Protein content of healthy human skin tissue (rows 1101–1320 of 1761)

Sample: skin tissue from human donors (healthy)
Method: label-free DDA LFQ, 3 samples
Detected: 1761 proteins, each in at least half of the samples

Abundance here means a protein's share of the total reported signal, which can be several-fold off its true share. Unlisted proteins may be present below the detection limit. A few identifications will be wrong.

GPX4 (Phospholipid hydroperoxide glutathione peroxidase GPX4): 45 ppm; PCNA (Proliferating cell nuclear antigen): 45 ppm; STAT1 (Signal transducer and activator of transcription 1-alpha/beta): 45 ppm; CNP (2',3'-cyclic-nucleotide 3'-phosphodiesterase): 45 ppm; PLIN2 (Perilipin-2): 45 ppm, found in 2 of 3; VWF (von Willebrand factor): 45 ppm; OXCT1/OXCT2 (Succinyl-CoA:3-ketoacid coenzyme A transferase 1, mitochondrial): 45 ppm; S100A13 (Protein S100-A13): 45 ppm; PON1 (Serum paraoxonase/arylesterase 1): 45 ppm, found in 2 of 3; ASPH (Aspartyl/asparaginyl beta-hydroxylase): 45 ppm; DDX6 (Probable ATP-dependent RNA helicase DDX6): 45 ppm, found in 2 of 3; SLC25A6 (ADP/ATP translocase 3): 45 ppm; UCHL1 (Ubiquitin carboxyl-terminal hydrolase isozyme L1): 45 ppm; DAD1 (Dolichyl-diphosphooligosaccharide--protein glycosyltransferase subunit DAD1): 44 ppm; OLA1 (Obg-like ATPase 1): 44 ppm.
EFHD2/EFHD1 (EF-hand domain-containing protein D2): 44 ppm, found in 2 of 3; UFM1 (Ubiquitin-fold modifier 1): 44 ppm, found in 2 of 3; RAB10 (Ras-related protein Rab-10): 44 ppm; CTSV/CTSL3P/CTSK (Cathepsin L2): 44 ppm, found in 2 of 3; TST (Thiosulfate sulfurtransferase): 43 ppm; C1S (Complement C1s subcomponent): 43 ppm; HEXB (Beta-hexosaminidase subunit beta): 43 ppm; AKR7A2/AKR7L/AKR7A3 (Aflatoxin B1 aldehyde reductase member 2): 43 ppm; TCHH (Trichohyalin): 43 ppm, found in 2 of 3; EFEMP1 (EGF-containing fibulin-like extracellular matrix protein 1): 43 ppm; PSMF1 (Proteasome inhibitor PI31 subunit): 43 ppm; USP7 (Ubiquitin carboxyl-terminal hydrolase 7): 43 ppm, found in 2 of 3; GPT/GPT2 (Alanine aminotransferase 1): 43 ppm, found in 2 of 3; SMC3 (Structural maintenance of chromosomes protein 3): 43 ppm, found in 2 of 3; BASP1 (Brain acid soluble protein 1): 43 ppm.
TARS1/TARS3 (Threonine--tRNA ligase 1, cytoplasmic): 43 ppm; CLDN1 (Claudin-1): 43 ppm, found in 2 of 3; SNX6 (Sorting nexin-6): 43 ppm; SH3GL1/SH3GL2 (Endophilin-A2): 43 ppm; IGKV4-1 (Immunoglobulin kappa variable 4-1): 42 ppm, found in 2 of 3; TOLLIP (Toll-interacting protein): 42 ppm, found in 2 of 3; TGM2/TGM4 (Protein-glutamine gamma-glutamyltransferase 2): 42 ppm; NDUFV1 (NADH dehydrogenase [ubiquinone] flavoprotein 1, mitochondrial): 42 ppm; CTSC (Dipeptidyl peptidase 1): 42 ppm; TARDBP (TAR DNA-binding protein 43): 42 ppm, found in 2 of 3; RPA2 (Replication protein A 32 kDa subunit): 42 ppm, found in 2 of 3; STRAP (Serine-threonine kinase receptor-associated protein): 42 ppm; CFI (Complement factor I): 42 ppm; MSMO1 (Methylsterol monooxygenase 1): 42 ppm, found in 2 of 3; RO60 (RNA-binding protein RO60): 42 ppm.
C8G (Complement component C8 gamma chain): 42 ppm; PSMA3 (Proteasome subunit alpha type-3): 42 ppm; AACS (Acetoacetyl-CoA synthetase): 42 ppm, found in 2 of 3; SSBP1 (Single-stranded DNA-binding protein, mitochondrial): 41 ppm, found in 2 of 3; GAA (Lysosomal alpha-glucosidase): 41 ppm; EIF2S2 (Eukaryotic translation initiation factor 2 subunit 2): 41 ppm, found in 2 of 3; EBP (3-beta-hydroxysteroid-Delta(8),Delta(7)-isomerase): 41 ppm, found in 2 of 3; ACADS (Short-chain specific acyl-CoA dehydrogenase, mitochondrial): 41 ppm; UBQLN2 (Ubiquilin-2): 41 ppm, found in 2 of 3; LGALSL (Galectin-related protein): 41 ppm, found in 2 of 3; PSMB2 (Proteasome subunit beta type-2): 41 ppm; LAMB1 (Laminin subunit beta-1): 41 ppm; MTA2/MTA3 (Metastasis-associated protein MTA2): 40 ppm; TOMM70 (Mitochondrial import receptor subunit TOM70): 40 ppm; ERO1A/ERO1B (ERO1-like protein alpha): 40 ppm, found in 2 of 3.
EIF5 (Eukaryotic translation initiation factor 5): 40 ppm; FKBP2 (Peptidyl-prolyl cis-trans isomerase FKBP2): 40 ppm; CLTB (Clathrin light chain B): 40 ppm, found in 2 of 3; FKBP3 (Peptidyl-prolyl cis-trans isomerase FKBP3): 40 ppm, found in 2 of 3; GYPA (Glycophorin-A): 40 ppm; PML (Protein PML): 40 ppm, found in 2 of 3; VAPB (Vesicle-associated membrane protein-associated protein B/C): 39 ppm, found in 2 of 3; SF3A3 (Splicing factor 3A subunit 3): 39 ppm; SUPT16H (FACT complex subunit SPT16): 39 ppm, found in 2 of 3; PPP1R7 (Protein phosphatase 1 regulatory subunit 7): 39 ppm; CYB5B (Cytochrome b5 type B): 39 ppm; GNAI3 (Guanine nucleotide-binding protein G(i) subunit alpha-3): 39 ppm, found in 2 of 3; ALDH16A1 (Aldehyde dehydrogenase family 16 member A1): 39 ppm; VTA1 (Vacuolar protein sorting-associated protein VTA1 homolog): 39 ppm, found in 2 of 3; GPD2 (Glycerol-3-phosphate dehydrogenase, mitochondrial): 39 ppm.
IGHV3-30-3/IGHV3-33 (Immunoglobulin heavy variable 3-30-3): 38 ppm, found in 2 of 3; GNAS (Guanine nucleotide-binding protein G(s) subunit alpha isoforms short): 38 ppm; SF3A1 (Splicing factor 3A subunit 1): 38 ppm; UGDH (UDP-glucose 6-dehydrogenase): 38 ppm; EIF3H (Eukaryotic translation initiation factor 3 subunit H): 38 ppm, found in 2 of 3; ECHDC1 (Ethylmalonyl-CoA decarboxylase): 38 ppm; CTBP1 (C-terminal-binding protein 1): 38 ppm, found in 2 of 3; LDB3 (LIM domain-binding protein 3): 38 ppm, found in 2 of 3; NDUFA4 (Cytochrome c oxidase subunit NDUFA4): 38 ppm; PCK2 (Phosphoenolpyruvate carboxykinase [GTP], mitochondrial): 38 ppm, found in 2 of 3; NDUFA11 (NADH dehydrogenase [ubiquinone] 1 alpha subcomplex subunit 11): 38 ppm, found in 2 of 3; SEC23A (Protein transport protein Sec23A): 38 ppm; SURF4 (Surfeit locus protein 4): 38 ppm; NDUFA5 (NADH dehydrogenase [ubiquinone] 1 alpha subcomplex subunit 5): 37 ppm, found in 2 of 3; NDRG2 (Protein NDRG2): 37 ppm, found in 2 of 3.
RAP1A (Ras-related protein Rap-1A): 37 ppm; AHSP (Alpha-hemoglobin-stabilizing protein): 37 ppm, found in 2 of 3; DST (Dystonin): 37 ppm, found in 2 of 3; PPT1 (Palmitoyl-protein thioesterase 1): 37 ppm; TRAP1 (Heat shock protein 75 kDa, mitochondrial): 37 ppm, found in 2 of 3; PSPC1 (Paraspeckle component 1): 37 ppm; ESYT2 (Extended synaptotagmin-2): 37 ppm, found in 2 of 3; RALA (Ras-related protein Ral-A): 37 ppm, found in 2 of 3; GTF2I/GTF2IRD2/GTF2IRD2B (General transcription factor II-I): 36 ppm, found in 2 of 3; MYG1 (MYG1 exonuclease): 36 ppm, found in 2 of 3; NHERF1 (Na(+)/H(+) exchange regulatory cofactor NHE-RF1): 36 ppm; SAE1 (SUMO-activating enzyme subunit 1): 36 ppm; CFHR1/CFHR2/CFHR5 (Complement factor H-related protein 1): 36 ppm; ASPRV1 (Retroviral-like aspartic protease 1): 36 ppm, found in 2 of 3; PHPT1 (14 kDa phosphohistidine phosphatase): 36 ppm, found in 2 of 3.
PRMT1/PRMT8 (Protein arginine N-methyltransferase 1): 36 ppm, found in 2 of 3; LYPD3 (Ly6/PLAUR domain-containing protein 3): 36 ppm, found in 2 of 3; RPL35 (Large ribosomal subunit protein uL29): 36 ppm; NFIX (Nuclear factor 1 X-type): 36 ppm; SLC3A2 (Amino acid transporter heavy chain SLC3A2): 36 ppm, found in 2 of 3; MCCC1 (Methylcrotonoyl-CoA carboxylase subunit alpha, mitochondrial): 36 ppm, found in 2 of 3; FAM83H (Protein FAM83H): 36 ppm, found in 2 of 3; ILVBL (2-hydroxyacyl-CoA lyase 2): 36 ppm, found in 2 of 3; QDPR (Dihydropteridine reductase): 36 ppm; NDUFA8 (NADH dehydrogenase [ubiquinone] 1 alpha subcomplex subunit 8): 36 ppm, found in 2 of 3; CNN2 (Calponin-2): 35 ppm; PRPS2/PRPS1L1 (Ribose-phosphate pyrophosphokinase 2): 35 ppm; PGLYRP2 (N-acetylmuramoyl-L-alanine amidase): 35 ppm; RPS26/RPS26P11 (Small ribosomal subunit protein eS26): 35 ppm, found in 2 of 3; SRP14 (Signal recognition particle 14 kDa protein): 35 ppm, found in 2 of 3.
PGM5 (Phosphoglucomutase-like protein 5): 35 ppm, found in 2 of 3; TAX1BP3 (Tax1-binding protein 3): 35 ppm, found in 2 of 3; SH3BP1/BARGIN (SH3 domain-binding protein 1): 35 ppm, found in 2 of 3; PSMB3 (Proteasome subunit beta type-3): 35 ppm, found in 2 of 3; MYADM (Myeloid-associated differentiation marker): 35 ppm; SEPTIN10 (Septin-10): 34 ppm; SUCLA2 (Succinate--CoA ligase [ADP-forming] subunit beta, mitochondrial): 34 ppm; OSTF1 (Osteoclast-stimulating factor 1): 34 ppm, found in 2 of 3; COPE (Coatomer subunit epsilon): 34 ppm; YARS1 (Tyrosine--tRNA ligase, cytoplasmic): 34 ppm, found in 2 of 3; CPPED1 (Serine/threonine-protein phosphatase CPPED1): 34 ppm, found in 2 of 3; GGH (Gamma-glutamyl hydrolase): 34 ppm, found in 2 of 3; LAMA5 (Laminin subunit alpha-5): 34 ppm; UQCRB (Cytochrome b-c1 complex subunit 7): 34 ppm, found in 2 of 3; GBP1/GBP3 (Guanylate-binding protein 1): 34 ppm.
MCM7 (DNA replication licensing factor MCM7): 34 ppm, found in 2 of 3; PRDX4 (Peroxiredoxin-4): 34 ppm; LAMA3 (Laminin subunit alpha-3): 34 ppm, found in 2 of 3; SNX1 (Sorting nexin-1): 34 ppm, found in 2 of 3; EIF1/EIF1B (Eukaryotic translation initiation factor 1): 33 ppm, found in 2 of 3; LMAN2 (Vesicular integral-membrane protein VIP36): 33 ppm; SERPINB9 (Serpin B9): 33 ppm; PPP3CA/PPP3CB/PPP3CC (Protein phosphatase 3 catalytic subunit alpha): 33 ppm, found in 2 of 3; STOML2 (Stomatin-like protein 2, mitochondrial): 33 ppm, found in 2 of 3; EIF3M (Eukaryotic translation initiation factor 3 subunit M): 33 ppm; PTPN6 (Tyrosine-protein phosphatase non-receptor type 6): 33 ppm; SEPTIN8 (Septin-8): 33 ppm, found in 2 of 3; DHRS1 (Dehydrogenase/reductase SDR family member 1): 33 ppm, found in 2 of 3; ELOC (Elongin-C): 33 ppm, found in 2 of 3; FDFT1 (Squalene synthase): 33 ppm, found in 2 of 3.
SAR1B (Small COPII coat GTPase SAR1B): 33 ppm; SEC13 (Protein SEC13 homolog): 33 ppm, found in 2 of 3; NDUFS4 (NADH dehydrogenase [ubiquinone] iron-sulfur protein 4, mitochondrial): 32 ppm; EIF4B (Eukaryotic translation initiation factor 4B): 32 ppm; SEC61B (Protein transport protein Sec61 subunit beta): 32 ppm, found in 2 of 3; AP2M1 (AP-2 complex subunit mu): 32 ppm; RPA3 (Replication protein A 14 kDa subunit): 32 ppm, found in 2 of 3; TMEM205 (Transmembrane protein 205): 32 ppm, found in 2 of 3; STX12 (Syntaxin-12): 32 ppm; MAOB (Amine oxidase [flavin-containing] B): 32 ppm, found in 2 of 3; IPO7 (Importin-7): 32 ppm; NDUFS2 (NADH dehydrogenase [ubiquinone] iron-sulfur protein 2, mitochondrial): 32 ppm, found in 2 of 3; ABCE1 (ATP-binding cassette sub-family E member 1): 32 ppm, found in 2 of 3; UBA2 (SUMO-activating enzyme subunit 2): 32 ppm, found in 2 of 3; ACOT9 (Acyl-coenzyme A thioesterase 9, mitochondrial): 32 ppm.
PSMB6 (Proteasome subunit beta type-6): 32 ppm, found in 2 of 3; EIF4A2 (Eukaryotic initiation factor 4A-II): 32 ppm, found in 2 of 3; NAE1 (NEDD8-activating enzyme E1 regulatory subunit): 32 ppm, found in 2 of 3; DMTN (Dematin): 32 ppm; ACOT7/ACOT7L (Cytosolic acyl coenzyme A thioester hydrolase): 32 ppm, found in 2 of 3; PPA2 (Inorganic pyrophosphatase 2, mitochondrial): 32 ppm, found in 2 of 3; NAPRT (Nicotinate phosphoribosyltransferase): 32 ppm; DBN1 (Drebrin): 32 ppm, found in 2 of 3; COCH (Cochlin): 32 ppm, found in 2 of 3; XPO7 (Exportin-7): 32 ppm; PDCD6 (Programmed cell death protein 6): 32 ppm; RPA1 (Replication protein A 70 kDa DNA-binding subunit): 32 ppm, found in 2 of 3; CRIP1 (Cysteine-rich protein 1): 32 ppm, found in 2 of 3; SNRPD1 (Small nuclear ribonucleoprotein Sm D1): 31 ppm, found in 2 of 3; AKR1C3/AKR1C4 (Aldo-keto reductase family 1 member C3): 31 ppm.
SPCS2 (Signal peptidase complex subunit 2): 31 ppm; TRIM25 (E3 ubiquitin/ISG15 ligase TRIM25): 31 ppm, found in 2 of 3; CISD1 (CDGSH iron-sulfur domain-containing protein 1): 31 ppm, found in 2 of 3; SEC61A1/SEC61A2 (Protein transport protein Sec61 subunit alpha isoform 1): 31 ppm; RPS15 (Small ribosomal subunit protein uS19): 31 ppm, found in 2 of 3; RPL14 (Large ribosomal subunit protein eL14): 31 ppm; PSAT1 (Phosphoserine aminotransferase): 31 ppm, found in 2 of 3; SHMT2 (Serine hydroxymethyltransferase, mitochondrial): 31 ppm; GBE1 (1,4-alpha-glucan-branching enzyme): 31 ppm; UBE2I (SUMO-conjugating enzyme UBC9): 31 ppm; XPNPEP1/MANBA (Xaa-Pro aminopeptidase 1): 31 ppm, found in 2 of 3; CPT2 (Carnitine O-palmitoyltransferase 2, mitochondrial): 31 ppm, found in 2 of 3; ME2/ME3 (NAD-dependent malic enzyme, mitochondrial): 31 ppm, found in 2 of 3; TOR1AIP1 (Torsin-1A-interacting protein 1): 31 ppm, found in 2 of 3; TLN2 (Talin-2): 31 ppm.
RANGAP1 (Ran GTPase-activating protein 1): 31 ppm, found in 2 of 3; DNPEP (Aspartyl aminopeptidase): 31 ppm; SF3B2 (Splicing factor 3B subunit 2): 30 ppm, found in 2 of 3; GARS1 (Glycine--tRNA ligase): 30 ppm; ENDOU (Uridylate-specific endoribonuclease): 30 ppm, found in 2 of 3; SEC24C (Protein transport protein Sec24C): 30 ppm, found in 2 of 3; CZIB (CXXC motif containing zinc binding protein): 30 ppm; BZW1 (eIF5-mimic protein 2): 30 ppm, found in 2 of 3; GALK1 (Galactokinase): 30 ppm, found in 2 of 3; OXSR1 (Serine/threonine-protein kinase OSR1): 30 ppm; AIP (AH receptor-interacting protein): 30 ppm, found in 2 of 3; TMED7 (Transmembrane emp24 domain-containing protein 7): 30 ppm; VPS29 (Vacuolar protein sorting-associated protein 29): 30 ppm, found in 2 of 3; SPINK5 (Serine protease inhibitor Kazal-type 5): 30 ppm, found in 2 of 3; IGLV1-51 (Immunoglobulin lambda variable 1-51): 30 ppm.
PITPNA (Phosphatidylinositol transfer protein alpha isoform): 30 ppm, found in 2 of 3; NUP93 (Nuclear pore complex protein Nup93): 30 ppm, found in 2 of 3; NUDC (Nuclear migration protein nudC): 29 ppm; BSG (Basigin): 29 ppm, found in 2 of 3; LEMD2 (LEM domain-containing protein 2): 29 ppm; UBE2D3/UBE2D2 (Ubiquitin-conjugating enzyme E2 D3): 29 ppm, found in 2 of 3; UTRN (Utrophin): 29 ppm; PSMB5 (Proteasome subunit beta type-5): 29 ppm, found in 2 of 3; G3BP1 (Ras GTPase-activating protein-binding protein 1): 29 ppm, found in 2 of 3; HSPH1 (Heat shock protein 105 kDa): 29 ppm.